Title: D-dopachrome decarboxylase (DDT) in Macaca mulatta [A0A5F8ALG2]

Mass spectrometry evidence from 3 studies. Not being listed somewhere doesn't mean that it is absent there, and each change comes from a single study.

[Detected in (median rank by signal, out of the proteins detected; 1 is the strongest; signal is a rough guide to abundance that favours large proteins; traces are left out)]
- duodenum — #230 of 5900 (1 study)
- seminal plasma — #450 of 1600 (1 study)
- primary visual cortex — #630 of 1200 (1 study)